## tig – Trigger factor, Citrobacter rodentium

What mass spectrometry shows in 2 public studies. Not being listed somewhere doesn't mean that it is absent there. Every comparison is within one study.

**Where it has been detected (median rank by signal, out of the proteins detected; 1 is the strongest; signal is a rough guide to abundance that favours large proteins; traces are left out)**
* colon epithelium (Mus musculus with Citrobacter rodentium) [rank 2100 of 6300 (1 study)]

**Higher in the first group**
* wild-type C. rodentium-attached cells (6 dpi) vs uninfected, in EpCAM+ colonic epithelial cells sorted from distal colon of C57BL/6 mice: 21-fold (n=3)
* CRM12 C. rodentium-attached cells (6 dpi) vs uninfected, in EpCAM+ colonic epithelial cells sorted from distal colon of C57BL/6 mice: 6.5-fold (n=3)
* C. rodentium-attached vs non-attached cells, wild-type infection at 6 dpi, in EpCAM+ colonic epithelial cells sorted from distal colon of C57BL/6 mice: 9.9-fold (n=3)
* C. rodentium-attached vs non-attached cells, CRM12 infection at 6 dpi, in EpCAM+ colonic epithelial cells sorted from distal colon of C57BL/6 mice: 4.1-fold (n=3)